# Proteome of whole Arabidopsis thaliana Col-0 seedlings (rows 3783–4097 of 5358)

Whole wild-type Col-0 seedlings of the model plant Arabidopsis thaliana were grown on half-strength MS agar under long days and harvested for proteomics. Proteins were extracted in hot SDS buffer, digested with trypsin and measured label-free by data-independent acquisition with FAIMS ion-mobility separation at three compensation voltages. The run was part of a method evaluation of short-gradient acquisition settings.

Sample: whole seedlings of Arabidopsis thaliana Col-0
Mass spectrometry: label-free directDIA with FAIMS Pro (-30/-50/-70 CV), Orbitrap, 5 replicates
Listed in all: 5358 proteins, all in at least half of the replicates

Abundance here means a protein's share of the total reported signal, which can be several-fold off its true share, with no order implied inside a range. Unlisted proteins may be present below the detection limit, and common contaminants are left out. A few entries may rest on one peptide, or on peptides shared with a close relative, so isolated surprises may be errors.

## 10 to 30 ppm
Id,Protein id,Description
3BETAHSD/D3,A9X4U2,3beta-hydroxysteroid-dehydrogenase/decarboxylase isoform 3
AAP1,Q42400,Amino acid permease 1
ABCC2,Q42093,ABC transporter C family member 2
ABCF3,Q8H0V6,ABC transporter F family member 3
ACA10,Q9SZR1,"Calcium-transporting ATPase 10, plasma membrane-type"
AL7/AL6,Q8LA16,PHD finger protein ALFIN-LIKE 7
ANNAT7,Q9LX07,Annexin D7
AP3M,F4I562,AP-3 complex subunit mu
APL2,P55230,"Glucose-1-phosphate adenylyltransferase large subunit 2, chloroplastic"
APY3,Q9XI62,Probable apyrase 3
ARAC1/ARAC11/ARAC6,Q38902,Rac-like GTP-binding protein ARAC1
ASIL1,Q9SYG2,Trihelix transcription factor ASIL1
AT1G05960,AT1G05960,ARM repeat superfamily protein
AT1G06060,AT1G06060,LisH and RanBPM domains containing protein
At1g06070,AT1G06070,Basic-leucine zipper (bZIP) transcription factor family protein
At1g06840,C0LGD7,Probable LRR receptor-like serine/threonine-protein kinase At1g06840
At1g08370,Q9SJF3,mRNA-decapping enzyme-like protein
AT1G09850.1,AT1G09850.1,xylem bark cysteine peptidase 3
At1g13820,AT1G13820,alpha/beta-Hydrolases superfamily protein
At1g14210,AT1G14210,Ribonuclease T2 family protein
At1g16870,AT1G16870,mitochondrial 28S ribosomal protein S29-like protein
AT1G20225.1,AT1G20225.1,Thioredoxin superfamily protein
AT1G22850,AT1G22850,SNARE associated Golgi protein family
AT1G25260.1,AT1G25260.1,Ribosomal protein L10 family protein
AT1G27752,AT1G27752,Ubiquitin system component Cue protein
At1g29040,AT1G29040,50S ribosomal protein L34
AT1G29250.1,AT1G29250.1,Alba DNA/RNA-binding protein
At1g29350,AT1G29350,RNA polymerase II degradation factor-like protein (DUF1296)
At1g29530,AT1G29530,At1g29530
AT1G30070,AT1G30070,SGS domain-containing protein
At1g31410,AT1G31410,putrescine-binding periplasmic protein-like protein
At1g33610,AT1G33610,Leucine-rich repeat (LRR) family protein
AT1G35780,AT1G35780,N-lysine methyltransferase
At1g36730,Q9C8F1,Probable eukaryotic translation initiation factor 5-1
AT1G44835,AT1G44835,YbaK/aminoacyl-tRNA synthetase-associated domain-containing protein
At1g48750,AT1G48750,Bifunctional inhibitor/lipid-transfer protein/seed storage 2S albumin superfamily protein
AT1G51840,AT1G51840,kinase-like protein
At1g53430,C0LGG8,Probable LRR receptor-like serine/threonine-protein kinase At1g53430
At1g53760,AT1G53760,K+-H+ exchange-like protein
At1g54610,Q9ZVM9,Probable serine/threonine-protein kinase At1g54610
At1g55090,Q9C723,Glutamine-dependent NAD(+) synthetase
AT1G55980,AT1G55980,FAD/NAD(P)-binding oxidoreductase family protein
At1g62210,AT1G62210,(thale cress) hypothetical protein
AT1G64385,AT1G64385,transmembrane protein
At1g64500,AT1G64500,Glutaredoxin family protein
At1g65560,AT1G65560,Zinc-binding dehydrogenase family protein
At1g67360,Q9FYF7,REF/SRPP-like protein At1g67360
AT1G72340,AT1G72340,NagB/RpiA/CoA transferase-like superfamily protein
At1g80930,AT1G80930,MIF4G domain-containing protein / MA3 domain-containing protein
At2g01190,AT2G01190,Octicosapeptide/Phox/Bem1p family protein
At2g04520,AT2G04520,Nucleic acid-binding%2C OB-fold-like protein
At2g13440,AT2G13440,glucose-inhibited division family A protein
AT2G17930.1,AT2G17930.1,Phosphatidylinositol 3- and 4-kinase family protein with FAT domain-containing protein
AT2G19400,AT2G19400,AGC (cAMP-dependent%2C cGMP-dependent and protein kinase C) kinase family protein
At2g22400,AT2G22400,S-adenosyl-L-methionine-dependent methyltransferases superfamily protein
At2g28360,AT2G28360,SIT4 phosphatase-associated family protein
At2g30270,Q8GWL2,Protein LURP-one-related 7
At2g31862,Q6DSS2,B3 domain-containing protein At2g31862
AT2G32650,AT2G32650,plastid transcriptionally active 18
At2g33630,AT2G33630,NAD(P)-binding Rossmann-fold superfamily protein
At2g34585,AT2G34585,transmembrane protein
AT2G36290,AT2G36290,alpha/beta-Hydrolases superfamily protein
At2g37870,AT2G37870,Bifunctional inhibitor/lipid-transfer protein/seed storage 2S albumin superfamily protein
At2g38480,Q8LE26,CASP-like protein 4B1
At2g39420,AT2G39420,alpha/beta-Hydrolases superfamily protein
AT2G42320,AT2G42320,nucleolar protein gar2-like protein
At2g42710,AT2G42710,Ribosomal protein L1p/L10e family
At2g43610,O22842,Endochitinase At2g43610
At2g43890,AT2G43890,Pectin lyase-like superfamily protein
AT2G44210,AT2G44210,carboxyl-terminal peptidase (DUF239)
At2g46220,AT2G46220,DUF2358 family protein (DUF2358)
At2g47850,Q84W91,Zinc finger CCCH domain-containing protein 32
AT3G02420,AT3G02420,dihydroflavonol 4-reductase/flavanone protein
AT3G04710,AT3G04710,ankyrin repeat family protein
At3g07680,Q9S7M9,Transmembrane emp24 domain-containing protein p24beta2
AT3G11070.1,AT3G11070.1,Outer membrane OMP85 family protein
At3g12010,AT3G12010,C18orf8
At3g15260,Q9LDA7,Probable protein phosphatase 2C 39
At3g18230,AT3G18230,Octicosapeptide/Phox/Bem1p family protein
At3g18410,Q94C12,NADH dehydrogenase [ubiquinone] 1 beta subcomplex subunit 10-B
AT3G22120,AT3G22120,cell wall-plasma membrane linker protein
At3g22520,AT3G22520,spindle assembly abnormal protein
AT3G22950.1,AT3G22950.1,ADP-ribosylation factor C1
At3g24190,AT3G24190,Protein kinase superfamily protein
AT3G24200.1,AT3G24200.1,FAD/NAD(P)-binding oxidoreductase family protein
AT3G25820,AT3G25820,terpene synthase-like sequence-1%2C8-cineole
AT3G27570,AT3G27570,Sucrase/ferredoxin-like family protein
AT3G27930,AT3G27930,beta-galactosidase
At3g44380,AT3G44380,Late embryogenesis abundant (LEA) hydroxyproline-rich glycoprotein family
At3g47590,AT3G47590,alpha/beta-Hydrolases superfamily protein
AT3G48720.1,AT3G48720.1,HXXXD-type acyl-transferase family protein
AT3G56010.1,AT3G56010.1,transmembrane protein
At3g59480,Q9M1B9,Probable fructokinase-4
AT3G61480,AT3G61480,Quinoprotein amine dehydrogenase%2C beta chain-like%3B RIC1-like guanyl-nucleotide exchange factor
AT3G62110,AT3G62110,Pectin lyase-like superfamily protein
At4g01410,AT4G01410,Late embryogenesis abundant (LEA) hydroxyproline-rich glycoprotein family
At4g01700,AT4G01700,Chitinase family protein
At4g08520,Q8H1F4,Coatomer subunit zeta-3
AT4G14060.1,AT4G14060.1,Polyketide cyclase/dehydrase and lipid transport superfamily protein
At4g16800,F4JML5,"Probable enoyl-CoA hydratase 2, mitochondrial"
At4g17260,AT4G17260,Lactate/malate dehydrogenase family protein
At4g28450,AT4G28450,WD repeat and SOF domain-containing protein 1
AT4G29520.1,AT4G29520.1,nucleophosmin
At4g29870,AT4G29870,Oligosaccharyltransferase complex/magnesium transporter family protein
AT4G33110,AT4G33110,S-adenosyl-L-methionine-dependent methyltransferases superfamily protein
At4g34150,AT4G34150,Calcium-dependent lipid-binding (CaLB domain) family protein
AT4G35360,AT4G35360,pantothenate kinase
At4g35850,Q8VYR5,"Pentatricopeptide repeat-containing protein At4g35850, mitochondrial"
At4g36440,AT4G36440,G-protein coupled receptor
At5g02160,AT5G02160,transmembrane protein
At5g05200,Q9ASX5,"Uncharacterized aarF domain-containing protein kinase At5g05200, chloroplastic"
At5g07910,AT5G07910,Leucine-rich repeat (LRR) family protein
At5g10050,AT5G10050,NAD(P)-binding Rossmann-fold superfamily protein
At5g11330,AT5G11330,FAD/NAD(P)-binding oxidoreductase family protein
AT5G13890,AT5G13890,plant viral-response family protein (DUF716)
At5g14170,Q9FMT4,SWI/SNF complex component SNF12 homolog
At5g15810,Q9LFU5,tRNA (guanine(26)-N(2))-dimethyltransferase 1
At5g18550,Q6NPN3,Zinc finger CCCH domain-containing protein 58
At5g19850,AT5G19850,alpha/beta-Hydrolases superfamily protein
AT5G20140,AT5G20140,SOUL heme-binding family protein
At5g20400,AT5G20400,2-oxoglutarate (2OG) and Fe(II)-dependent oxygenase superfamily protein
At5g23920,AT5G23920,transmembrane protein
AT5G24260,AT5G24260,prolyl oligopeptidase family protein
At5g24710,AT5G24710,Transducin/WD40 repeat-like superfamily protein
At5g26880,AT5G26880,tRNA (cytidine(34)-2'-O)-methyltransferase
At5g28220,AT5G28220,Protein prenylyltransferase superfamily protein
At5g34940,Q9FZP1,Heparanase-like protein 3
At5g38020,AT5G38020,S-adenosyl-L-methionine-dependent methyltransferases superfamily protein
At5g38930,Q9FMA9,Germin-like protein subfamily 1 member 10
At5g44450,Q5PP70,Alpha N-terminal protein methyltransferase 1
At5g47190,Q8RXX5,Large ribosomal subunit protein bL19cy
At5g48020,AT5G48020,2-oxoglutarate (2OG) and Fe(II)-dependent oxygenase superfamily protein
AT5G48370,AT5G48370,Thioesterase/thiol ester dehydrase-isomerase superfamily protein
AT5G49900,AT5G49900,Beta-glucosidase%2C GBA2 type family protein
AT5G50680,AT5G50680,SUMO-activating enzyme 1B
At5g56730,Q9FJT9,Zinc protease PQQL-like
At5g59250,Q0WWW9,"D-xylose-proton symporter-like 3, chloroplastic"
At5g63180,Q93Z25,Probable pectate lyase 22
AT5G64670.1,AT5G64670.1,Ribosomal protein L18e/L15 superfamily protein
AT5G65760.1,AT5G65760.1,Serine carboxypeptidase S28 family protein
At5g65910,AT5G65910,BSD domain-containing protein
At5g65950,AT5G65950,trafficking protein particle complex subunit-like protein
ATG13A,Q9SCK0,Autophagy-related protein 13a
AXR1,P42744,NEDD8-activating enzyme E1 regulatory subunit AXR1
BIO3-BIO1,B0F481,"Bifunctional dethiobiotin synthetase/7,8-diamino-pelargonic acid aminotransferase, mitochondrial"
BRI1,O22476,Protein BRASSINOSTEROID INSENSITIVE 1
CATHB2,Q93VC9,Cathepsin B-like protease 2
CCR4-4,A8MS41,Carbon catabolite repressor protein 4 homolog 4
CCZ1A,F4I2S4,Vacuolar fusion protein CCZ1 homolog A
CEP2,Q9STL4,KDEL-tailed cysteine endopeptidase CEP2
CHR11/CHR17,Q8RWY3,ISWI chromatin-remodeling complex ATPase CHR11
CKL1/CKL12,P42158,Casein kinase 1-like protein 1
CKL8,Q9LSX4,Casein kinase 1-like protein 8
CML35,P30188,Probable calcium-binding protein CML35
COB,Q94KT8,Protein COBRA
CP12-2,Q9LZP9,"Calvin cycle protein CP12-2, chloroplastic"
CRB,P15456,12S seed storage protein CRB
CRK30,Q9LDT0,Putative cysteine-rich receptor-like protein kinase 30
CSLC6,Q9SRT3,Probable xyloglucan glycosyltransferase 6
CTPA2,O23614,"Carboxyl-terminal-processing peptidase 2, chloroplastic"
CuAOalpha2,F4IAX0,"Amine oxidase [copper-containing] alpha 2, peroxisomal"
CuAOgamma1,Q8H1H9,Amine oxidase [copper-containing] gamma 1
CYCLASE2,Q94JT5,Cyclase-like protein 2
CYP71,Q8W4D0,Peptidyl-prolyl cis-trans isomerase CYP71
CYP89A2/CYP77A4,Q42602,Cytochrome P450 89A2
D6PK,Q9FG74,Serine/threonine-protein kinase D6PK
DAPB3,Q9FJ82,"Dihydrodipicolinate reductase-like protein CRR1, chloroplastic"
DCI1,Q9FHR8,"Delta(3,5)-Delta(2,4)-dienoyl-CoA isomerase, peroxisomal"
DER2.2,Q9ZS88,Derlin-2.2
DJ1F,Q9M1G8,DJ-1 protein homolog F
DSK2B,Q9SII8,Ubiquitin domain-containing protein DSK2b
ECI3,O23300,Enoyl-CoA delta isomerase 3
EIF4B1,Q9LIN5,Eukaryotic translation initiation factor 4B1
EXL4,Q9FY71,Protein EXORDIUM-like 4
FTA,Q9LX33,Protein farnesyltransferase/geranylgeranyltransferase type-1 subunit alpha
FTSH11,Q9FGM0,"ATP-dependent zinc metalloprotease FTSH 11, chloroplastic/mitochondrial"
FTSH3,Q84WU8,"ATP-dependent zinc metalloprotease FTSH 3, mitochondrial"
FTSH9,Q9FIM2,"ATP-dependent zinc metalloprotease FTSH 9, chloroplastic"
FTSHI2,A8MPR5,"Probable inactive ATP-dependent zinc metalloprotease FTSHI 2, chloroplastic"
GLO4,Q9LJH5,Peroxisomal (S)-2-hydroxyacid oxidase GLO4
GOS12,O22151,Golgi SNAP receptor complex member 1-2
GRP23,Q9SY69,Pentatricopeptide repeat-containing protein At1g10270
GRV2,F4IVL6,DnaJ homolog subfamily C GRV2
GSNAP,Q9SPE5,Gamma-soluble NSF attachment protein
GSTU16,Q9XIF8,Glutathione S-transferase U16
GSTU26,Q9SHH8,Glutathione S-transferase U26
GTL1,Q9C882,Trihelix transcription factor GTL1
GULLO2,Q6NQ66,L-gulonolactone oxidase 2
HAM1,Q9FLF7,Histone acetyltransferase of the MYST family 1
HDA14,Q941D6,"Histone deacetylase 14, chloroplastic"
HLP,Q93Z17,Large ribosomal subunit protein uL14mz
HMA1,Q9M3H5,"Probable cadmium/zinc-transporting ATPase HMA1, chloroplastic"
IF3-4,Q94B52,"Translation initiation factor IF3-4, chloroplastic"
IMPA6,Q9FWY7,Importin subunit alpha-6
IMPA9,F4KF65,Importin subunit alpha-9
IQD2,Q93ZH7,Protein IQ-DOMAIN 2
IQD31,Q8L4D8,Protein IQ-DOMAIN 31
IREH1,F4J6F6,Probable serine/threonine protein kinase IREH1
ISA1,O04196,"Isoamylase 1, chloroplastic"
KAI2,Q9SZU7,Probable esterase KAI2
KAT5,Q570C8,"3-ketoacyl-CoA thiolase 5, peroxisomal"
KINB1,Q84VQ1,SNF1-related protein kinase regulatory subunit beta-1
LCBK1,Q9LRB0,Sphingoid long-chain bases kinase 1
LECRK41,O80939,L-type lectin-domain containing receptor kinase IV.1
LON1,P93655,"Lon protease homolog 1, mitochondrial"
LPAT1,Q8GXU8,"1-acyl-sn-glycerol-3-phosphate acyltransferase LPAT1, chloroplastic"
LPR2,Q949X9,Multicopper oxidase LPR2
LRR-RLK,C0LGN2,Probable leucine-rich repeat receptor-like serine/threonine-protein kinase At3g14840
LSH6,Q9LMK2,Protein LIGHT-DEPENDENT SHORT HYPOCOTYLS 6
LTI65,Q04980,Low-temperature-induced 65 kDa protein
MAG5,Q9FGK9,Protein transport protein SEC16A homolog
MDAR3,Q9SR59,Monodehydroascorbate reductase 3
MEE40,Q9LFF1,"Pentatricopeptide repeat-containing protein At3g53700, chloroplastic"
Mge1,Q9FLP3,"GrpE protein homolog 1, mitochondrial"
MINE1,Q9C4Z7,"Cell division topological specificity factor homolog, chloroplastic"
MLO1,O49621,MLO-like protein 1
MORF1,O49429,"Multiple organellar RNA editing factor 1, mitochondrial"
MRL1,Q0WLC6,"Pentatricopeptide repeat-containing protein MRL1, chloroplastic"
MSSP1,Q96290,Monosaccharide-sensing protein 1
MTV1,Q9C5H4,Protein MODIFIED TRANSPORT TO THE VACUOLE 1
MTX1,O64471,Mitochondrial outer membrane import complex protein METAXIN
MURE,F4I3P9,"UDP-N-acetylmuramoyl-L-alanyl-D-glutamate--2,6-diaminopimelate ligase MurE homolog, chloroplastic"
NAP1,Q5S2C4,Protein NAP1
NIFU5,Q9C8J2,"NifU-like protein 5, mitochondrial"
NLE1,Q9FLX9,Notchless protein homolog
NOL,Q8LEU3,"Chlorophyll(ide) b reductase NOL, chloroplastic"
NPF5.16,Q9SK96,Protein NRT1/ PTR FAMILY 5.16
NRPB1,P18616,DNA-directed RNA polymerase II subunit RPB1
NRPE7,A6QRA1,DNA-directed RNA polymerase V subunit 7
NUDT20,Q8VXZ0,"Nudix hydrolase 20, chloroplastic"
NUP1,Q9CAF4,Nuclear pore complex protein NUP1
NUP160,Q9C811,Nuclear pore complex protein NUP160
OEP21B,Q9FPG2,"Outer envelope pore protein 21B, chloroplastic"
OHP1,O81208,"Light-harvesting complex-like protein OHP1, chloroplastic"
OR,Q9FKF4,"Protein ORANGE, chloroplastic"
ORRM2,Q9FIU6,"Organelle RRM domain-containing protein 2, mitochondrial"
OSM34,P50700,Osmotin-like protein OSM34
P58IPK,Q9LYW9,DnaJ protein P58IPK homolog
PAF1,P34066,Proteasome subunit alpha type-1-A
PCBER1,Q9T030,Phenylcoumaran benzylic ether reductase 1
PCMP-H60,Q9ZUW3,Pentatricopeptide repeat-containing protein At2g27610
PDF2.3,Q9ZUL7,Defensin-like protein 1
PDP3,Q9FNE4,PWWP domain-containing protein 3
PER37,Q9LDN9,Peroxidase 37
PER64,Q43872,Peroxidase 64
PER67,Q9LVL2,Peroxidase 67
PES,Q9LYK7,Pescadillo homolog
PES1,Q9ZVN2,"Phytyl ester synthase 1, chloroplastic"
PEX11B,Q9STY0,Peroxisomal membrane protein 11B
PFD6,Q2HIK4,Prefoldin subunit 6
PGL2,Q8LG70,Probable 6-phosphogluconolactonase 2
PH1,Q9ST43,Pleckstrin homology domain-containing protein 1
PP16-2,Q9C8S6,16 kDa phloem protein 2
PPD2,Q8VY52,"PsbP domain-containing protein 2, chloroplastic"
PRA1B6,Q9LYQ4,PRA1 family protein B6
PRA1F2,Q9C889,PRA1 family protein F2
PRMT10,Q9MAT5,Protein arginine N-methyltransferase PRMT10
PSD3,A4GNA8,Phosphatidylserine decarboxylase proenzyme 3
PTI13,B9DFG5,PTI1-like tyrosine-protein kinase 3
PUX10,Q9M0N1,Plant UBX domain-containing protein 10
PVA21,Q9LVU1,Vesicle-associated protein 2-1
PWP2,Q8VYZ5,Periodic tryptophan protein 2
RAE1,Q38942,Protein RAE1
RANBP1C,P92985,Ran-binding protein 1 homolog c
RAR1,Q9SE33,Cysteine and histidine-rich domain-containing protein RAR1
RBL15,Q8LB17,Rhomboid-like protein 15
RBL19,Q8LF05,Rhomboid-like protein 19
RBP47B',Q8VXZ9,Polyadenylate-binding protein RBP47B'
REC3,F4HZK4,Protein REDUCED CHLOROPLAST COVERAGE 3
RFC3,Q948R9,"Protein REGULATOR OF FATTY ACID COMPOSITION 3, chloroplastic"
RH22,Q944S1,DEAD-box ATP-dependent RNA helicase 22
RLP29,Q9SJH6,Receptor like protein 29
RNU1,Q42404,U1 small nuclear ribonucleoprotein 70 kDa
RPL12C,Q9FF52,Large ribosomal subunit protein uL11x
RPL34C,Q9LJW6,Large ribosomal subunit protein eL34x
RPP1B,O23095,Large ribosomal subunit protein P1z
RPS17D,Q9LZ17,Small ribosomal subunit protein eS17w
RPS26A,P49206,Small ribosomal subunit protein eS26y
SAC3A,F4IUY8,SAC3 family protein A
SAD2,F4IRR2,Importin beta-like SAD2
SBT1.5,Q9LUM3,Subtilisin-like protease SBT1.5
SBT1.6,O49607,Subtilisin-like protease SBT1.6
SCAMP1,Q9SKT3,Secretory carrier-associated membrane protein 1
SCPL24,Q9M099,Serine carboxypeptidase 24
SDC,Q9MA74,Serine decarboxylase
SDH7B,Q3E870,"Succinate dehydrogenase subunit 7B, mitochondrial"
SDR4,F4J2Z7,Short-chain dehydrogenase reductase 4
SIRB,Q84JH7,"Sirohydrochlorin ferrochelatase, chloroplastic"
SNX2B,B9DFS6,Sorting nexin 2B
SRF6,Q9C8M9,Protein STRUBBELIG-RECEPTOR FAMILY 6
SWI3A,Q8W475,SWI/SNF complex subunit SWI3A
TAF15,Q9AST1,Transcription initiation factor TFIID subunit 15
TEB,O22940,Protein TEEBE
THY-1,Q05762,Bifunctional dihydrofolate reductase-thymidylate synthase 1
TIC56,Q7Y1W1,"Protein TIC 56, chloroplastic"
TMK4,Q9LK43,Receptor-like kinase TMK4
TOL2,Q9LNC6,TOM1-like protein 2
TOR1,Q9T041,Microtubule-associated protein TORTIFOLIA1
TRS130,F4K0C4,Trafficking protein particle complex II-specific subunit 130 homolog
TYRAAT2,Q9LMR3,"Arogenate dehydrogenase 2, chloroplastic"
UCH2,O04482,Ubiquitin carboxyl-terminal hydrolase 2
UGT71C5,Q9FE68,UDP-glycosyltransferase 71C5
UGT80A2,Q9M8Z7,Sterol 3-beta-glucosyltransferase UGT80A2
UGT84A3,O23401,UDP-glycosyltransferase 84A3
UGT89B1,Q9C9B0,Flavonol 3-O-glucosyltransferase UGT89B1
VAD1,F4HVW5,"Protein VASCULAR ASSOCIATED DEATH 1, chloroplastic"
VHA-G1,O82628,V-type proton ATPase subunit G1
VIP3,Q9SZQ5,WD repeat-containing protein VIP3
VIP6,B5X0I6,Protein CTR9 homolog
VPS24-1,Q9FFB3,Vacuolar protein sorting-associated protein 24 homolog 1
VPS54,F4JT76,"Vacuolar protein sorting-associated protein 54, chloroplastic"
VTE6,Q9SYM0,"Protein VTE6, chloroplastic"
WLIN2A,O04193,LIM domain-containing protein WLIM2a
XTH31,P93046,Xyloglucan endotransglucosylase/hydrolase protein 31
XTH32,Q9SJL9,Probable xyloglucan endotransglucosylase/hydrolase protein 32